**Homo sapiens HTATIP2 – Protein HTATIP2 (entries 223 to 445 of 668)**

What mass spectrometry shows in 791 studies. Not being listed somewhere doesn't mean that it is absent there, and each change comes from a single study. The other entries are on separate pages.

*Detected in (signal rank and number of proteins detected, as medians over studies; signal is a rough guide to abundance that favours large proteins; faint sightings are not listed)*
blood platelets | #1700 of 3700 (2 studies, 1500 to 1900)
pancreatic cancer cell lines | #1600 of 3500 (1 study)
SK-N-BE(2) cells | #2300 of 6600 (2 studies, 1700 to 2800)
TT cells | #2500 of 8100 (1 study)
HEK293A cells | #1900 of 4400 (1 study)
breast tumor | #1900 of 4600 (3 studies, 110 to 2500)
myospheres | #1400 of 2500 (1 study)
ES-2 cells | #2000 of 4800 (1 study)
fibroblasts | #2400 of 7300 (3 studies, 2200 to 2900)
CD4+ CAR-T cells | #2000 of 5100 (1 study)
1411H cells | #1300 of 2100 (1 study)
OVCAR-3 cells | #2700 of 8700 (2 studies, 2500 to 2800)
LS174T cells | #2000 of 4700 (2 studies, 1900 to 2000)
brain microvascular endothelial cells | #2000 of 5100 (4 studies, 2000 to 2600)
BxPC-3 cells | #1700 of 3400 (2 studies)
HFFF-TERT fibroblasts (Homo sapiens with Human betaherpesvirus 5) | #2400 of 7000 (2 studies, 2300 to 2500)
THP-1 cells | #2200 of 5900 (13 studies, middle half 1700 to 2900)
SeAx cells | #1700 of 3500 (1 study)
GAMG cells | #2400 of 7000 (2 studies, 1800 to 3100)
coronary artery smooth muscle cells | #1800 of 4000 (1 study)
intestine | #1400 of 2200 (1 study)
GP2d cells | #2300 of 6200 (1 study)
AMO-1 cells | #1500 of 2600 (1 study)
melanoma | #2500 of 7300 (3 studies, 1200 to 2900)
A431/CCKBR cells | #1800 of 3500 (1 study)
BT-549 cells | #2500 of 7000 (3 studies, 1700 to 2800)
SK-MEL-147 cells | #2600 of 8000 (1 study)
pancreatic islets | #2300 of 5800 (2 studies, 2200 to 2300)
dermal microvascular endothelial cells | #2400 of 6700 (2 studies, 1800 to 3000)
mesangial cells | #2500 of 6800 (1 study)
lung tumor | #2100 of 4700 (5 studies, 1500 to 3000)
HCT116 cells | #2300 of 6000 (23 studies, middle half 1900 to 2600)
bone marrow plasma cells | #2300 of 5900 (1 study)
keratinocytes | #1900 of 4200 (4 studies, 1200 to 2700)
astrocytes (Homo sapiens with Severe acute respiratory syndrome coronavirus 2) | #2200 of 5600 (1 study)
HUVEC | #2400 of 6500 (5 studies, 2200 to 5300)
mobilized peripheral blood CD34+ cells | #2700 of 8300 (1 study)
CD8+ CAR-T cells | #2400 of 6400 (1 study)
leukemic stem/progenitor cells | #2700 of 7800 (1 study)
MOLM-13 cells | #2600 of 7600 (2 studies, 2000 to 3200)
cancer-associated fibroblasts | #2500 of 6700 (2 studies, 1700 to 3200)
white matter | #2100 of 4700 (2 studies, 1700 to 2500)
SW1990 cells | #2500 of 7000 (1 study)
pancreas | #2400 of 6200 (3 studies, 1400 to 3900)
Panc 10.05 cells | #2200 of 5500 (1 study)
memory T cells | #2300 of 5500 (1 study)
hepatic progenitor cells | #1800 of 3400 (1 study)
HPNE cells | #2100 of 4900 (1 study)
SW48 cells | #1800 of 3400 (1 study)
tumor pericytes | #2300 of 5600 (1 study)
MDA-MB-231 cells | #2300 of 5600 (22 studies, middle half 1900 to 2500)
granulosa cells | #2100 of 4600 (3 studies, 1500 to 2800)
thoracic aorta | #2500 of 6800 (1 study)
H441 cells | #2700 of 7700 (2 studies, 1800 to 3700)
metastatic pancreatic ductal adenocarcinoma tumor | #2600 of 7000 (1 study)
OVCAR-8 cells | #2500 of 6600 (1 study)
brainstem | #2000 of 4000 (1 study)
exocrine pancreas | #2400 of 5800 (2 studies, 2000 to 2800)
astrocytes (Homo sapiens with Human immunodeficiency virus 1 with Severe acute respiratory syndrome coronavirus 2) | #2400 of 5600 (1 study)
SW480 and SW620 cells | #1900 of 3700 (1 study)
iPSC-derived cardiomyocytes | #3000 of 8600 (2 studies, 2500 to 3400)
SK-OV-3 cells | #2100 of 4400 (2 studies, 1900 to 2400)
induced pluripotent stem cells | #2800 of 7700 (11 studies, middle half 2100 to 3800)
substantia nigra | #2300 of 5200 (1 study)
JSQ-3 cells | #1800 of 3300 (1 study)
MV4-11 cells | #2600 of 6700 (5 studies, 2300 to 3300)
cardiac fibroblasts | #2000 of 3900 (1 study)
colon cancer cells | #2500 of 6100 (1 study)
OMM2.3 cells | #1800 of 3300 (1 study)
pancreatic duct-like organoids | #2300 of 5000 (2 studies, 830 to 3700)
IMR-90 cells | #2800 of 7500 (1 study)
U937 cells | #2500 of 6100 (4 studies, 1500 to 3100)
urothelial tumor cells | #2000 of 3700 (1 study)
EGI-1 cells | #2500 of 5800 (1 study)
vertebra | #2500 of 5700 (1 study)
thyroid | #1500 of 2200 (1 study)
astrocytes | #2500 of 5600 (1 study)
HK-2 cells (Homo sapiens with Severe acute respiratory syndrome coronavirus 2) | #2200 of 4300 (1 study)
lymphoma cell lines | #3200 of 9100 (1 study)
NCI-H929 cells | #3100 of 8500 (1 study)
cerebral cortex | #2500 of 5600 (3 studies, 1100 to 3500)
PL45 cells | #1700 of 2500 (1 study)
iPSC-derived endothelial cells | #2700 of 6700 (1 study)
THP-1 macrophages (Homo sapiens with Vaccinia virus) | #2800 of 7200 (1 study)
carotid atherosclerotic plaque | #2200 of 4400 (1 study)
low-density neutrophils | #1900 of 3200 (1 study)
endothelial colony forming cells | #3100 of 8300 (1 study)
trophectoderm-like cells | #3100 of 8600 (1 study)
stratum corneum | #2000 of 3500 (1 study)
iPSC-derived cardioids | #2300 of 4600 (1 study)
THP-1 cells (Homo sapiens with Semliki Forest virus) | #2400 of 4900 (1 study)
pelvis | #2500 of 5400 (1 study)
RPMI-8226 cells | #2700 of 6200 (2 studies, 1900 to 3400)
ChiPS4 cells | #2100 of 3900 (1 study)
iPSC-derived macrophages | #2500 of 5300 (3 studies, 1100 to 4200)
kidney | #2300 of 4500 (3 studies, 1700 to 3200)
PC-3 cells | #2800 of 6600 (8 studies, middle half 2400 to 2900)
AML blasts | #2600 of 5800 (2 studies, 2400 to 2800)
A1847 cells | #2300 of 4400 (1 study)
bone marrow mesenchymal stem cells | #2900 of 7100 (1 study)
oral squamous cell carcinoma | #2300 of 4600 (1 study)
tear fluid | #2000 of 3200 (2 studies, 1800 to 2100)
2-cell embryo | #2700 of 6100 (1 study)
JeKo-1 cells | #2600 of 5500 (1 study)
LP-1 cells | #3200 of 8100 (1 study)
Caki-1 cells | #2000 of 3400 (1 study)
HFFF-TERT fibroblasts (Homo sapiens with human cytomegalovirus) | #2700 of 5800 (1 study)
Flp-In 293 cells | #3100 of 7700 (1 study)
dermal fibroblasts | #2700 of 5900 (5 studies, 2200 to 3100)
amniotic fluid cells | #1800 of 2700 (1 study)
T cells | #2300 of 4000 (5 studies, 1600 to 2500)
ML-2 cells | #2700 of 5800 (1 study)
RKO cells | #2800 of 5900 (7 studies, 1200 to 3600)
acute myeloid leukemia cells | #2300 of 4300 (1 study)
COR-L24 cells | #3300 of 8500 (1 study)
CuFi-5 cells | #2200 of 3700 (1 study)
blood outgrowth endothelial cells | #3300 of 8300 (1 study)
enteroids | #2900 of 6300 (1 study)
foreskin fibroblasts | #3100 of 7200 (1 study)
bronchial epithelial cells | #2400 of 4600 (2 studies, 2100 to 2800)
OCI-AML5 cells | #2800 of 5900 (1 study)
DAOY cells | #2800 of 5900 (2 studies, 2100 to 3500)
Mono-Mac-6 cells | #2800 of 6000 (1 study)
CD34+ hematopoietic stem/progenitor cells | #3000 of 7000 (1 study)
coronary artery endothelial cells | #2500 of 4800 (2 studies, 2100 to 2900)
OMM2.5 cells | #2100 of 3400 (1 study)
KYSE-270 cells | #3300 of 8300 (1 study)
peripheral blood AML blasts | #2700 of 5500 (1 study)
osteoblasts | #3100 of 7100 (1 study)
thyroid gland | #2400 of 4100 (2 studies, 2300 to 2400)
HEK293T cells | #2900 of 6400 (17 studies, middle half 2600 to 3800)
RC-K8 cells | #3300 of 7800 (1 study)
skull | #2600 of 5100 (1 study)
HFF-1 cells | #2700 of 5400 (3 studies, 2600 to 3600)
HFF-1 cells (Homo sapiens with Human betaherpesvirus 5) | #2600 of 5100 (1 study)
prostate cancer cells | #3400 of 8400 (2 studies, 3100 to 3600)
AML cells | #2900 of 6000 (3 studies, 1300 to 3700)
SUM159PT cells | #2800 of 5600 (5 studies, 1900 to 2900)
prostate cancer organoids | #3100 of 7100 (1 study)
naive T cells | #2700 of 5400 (1 study)
soleus muscle | #2800 of 5800 (1 study)
OCI-AML2 cells | #2900 of 6100 (1 study)
ERα-CALUX cells | #2600 of 4700 (1 study)
skeletal muscle myotubes | #2200 of 3600 (1 study)
JJN-3 cells | #3500 of 8400 (1 study)
ACHN cells | #2200 of 3400 (1 study)
cardiac endothelial cells | #3500 of 8400 (1 study)
HFFF-TERT fibroblasts | #3100 of 6900 (2 studies, 2500 to 3800)
Burkitt lymphoma tumor | #2600 of 4900 (1 study)
Ewing sarcoma cells | #3200 of 7300 (1 study)
MelJuSo cells | #3100 of 6700 (1 study)
breast | #3100 of 6600 (2 studies, 2200 to 4000)
MEG-01 cells | #3300 of 7300 (2 studies, 2700 to 3800)
neuroblastoma cells | #2400 of 3800 (1 study)
Ramos cells | #2900 of 5500 (2 studies, 2700 to 3100)
BE(2)-C cells | #3300 of 7400 (1 study)
SK-HEP-1 cells | #2300 of 3600 (1 study)
dermal lymphatic endothelial cells | #2600 of 4600 (1 study)
endothelial cells | #2500 of 4300 (1 study)
22Rv1 cells | #3200 of 6700 (3 studies, 1100 to 3800)
vertebra bone marrow | #2900 of 5400 (1 study)
pancreatic cancer cells | #3300 of 7000 (2 studies, 3200 to 3300)
blastocyst | #3000 of 5800 (1 study)
pancreatic stellate cells | #2500 of 4200 (1 study)
SKOV3-IP1 cells | #3100 of 6300 (1 study)
MM6 cells | #3000 of 5900 (1 study)
HFFF-TERT fibroblasts (Homo sapiens with Vaccinia virus) | #3300 of 6900 (2 studies, 2600 to 4000)
LM2 cells | #3400 of 7400 (1 study)
1321N1 cells | #4100 of 11000 (1 study)
HGEK-16 gingival keratinocytes (Homo sapiens with Aggregatibacter actinomycetemcomitans) | #2300 of 3300 (1 study)
SD-1 cells | #3000 of 5700 (1 study)
ovarian tumor | #3400 of 7300 (3 studies, 2600 to 3400)
AGS cells | #2900 of 5300 (3 studies, 2500 to 3500)
bronchial epithelial cells (Homo sapiens with Severe acute respiratory syndrome-related coronavirus) | #2900 of 5400 (1 study)
HGEK-16 gingival keratinocytes (Homo sapiens with Aggregatibacter aphrophilus) | #2300 of 3300 (1 study)
nasal mucosa | #2500 of 4000 (1 study)
frontal cortex | #3000 of 5500 (2 studies, 2600 to 3300)
HEK293 cells | #3400 of 7100 (27 studies, middle half 2700 to 4200)
iPSC-derived myoblasts | #3000 of 5700 (1 study)
cholangiocytes | #3500 of 7500 (1 study)
urinary bladder | #2700 of 4600 (1 study)
KM12 cells | #3000 of 5500 (2 studies, 2000 to 4000)
gingival fibroblasts (Homo sapiens with Human alphaherpesvirus 1) | #2900 of 5200 (1 study)
A375 cells | #3200 of 6200 (8 studies, middle half 2600 to 3600)
MM.1S cells | #3200 of 6400 (6 studies, 2200 to 4800)
OCI-Ly1 cells | #3600 of 7900 (1 study)
T-REx-293 cells | #3800 of 8900 (1 study)
SK-MEL-2 cells | #3300 of 6600 (1 study)
PNT1A cells | #3000 of 5300 (1 study)
cultured breast cell line | #3400 of 6900 (1 study)
lung microvascular endothelial cells | #2800 of 4600 (1 study)
HFFF2 cells | #3400 of 6700 (1 study)
SK-N-BE(2) cells (Homo sapiens with Human alphaherpesvirus 3) | #3100 of 5600 (1 study)
bone marrow stromal stem cells | #2500 of 3700 (1 study)
peripheral blood leukemia cells | #3100 of 5600 (2 studies, 2800 to 3400)
pancreatic stroma | #3100 of 5300 (1 study)
heart | #2700 of 4200 (1 study)
kidney cortex | #3300 of 6200 (1 study)
HEK293 Flp-In cells | #3900 of 8400 (1 study)
bronchial epithelial cells (Homo sapiens with Severe acute respiratory syndrome coronavirus 2) | #3100 of 5400 (1 study)
skin tumor | #3400 of 6500 (1 study)
SIG-M5 cells | #3300 of 5800 (1 study)
iPSC-derived astrocytes | #3500 of 6800 (3 studies, 1400 to 4700)
left atrium | #3100 of 5300 (1 study)
OCI-AML3 cells | #3000 of 5100 (2 studies, 2600 to 3500)
HEL92.1.7 cells | #3300 of 5800 (1 study)
mesenchymal stem cells | #3500 of 6800 (1 study)
aortic endothelial cells | #3400 of 6100 (2 studies, 1400 to 5300)
pluripotent stem cells | #3200 of 5600 (1 study)
Hs 578T cells | #3200 of 5600 (2 studies, 2700 to 3700)
MDA-MB-231-LM2 cells | #3200 of 5600 (1 study)
intestinal epithelial cell monolayers | #3200 of 5500 (1 study)
right atrium | #3200 of 5200 (2 studies, 3000 to 3300)
midbrain organoids | #3500 of 6300 (1 study)
T2 cells | #3000 of 4700 (1 study)
osteosarcoma cells | #3700 of 7100 (1 study)
RCC4 cells | #3500 of 6300 (1 study)
jejunal enteroids | #3600 of 6700 (1 study)
LNCaP cells | #4200 of 8800 (1 study)
ovarian carcinoma | #2900 of 4400 (1 study)
hippocampus | #2800 of 4100 (1 study)
liver endothelial cells | #4100 of 8400 (1 study)
CD4+CCR6+ T cells | #3200 of 5000 (1 study)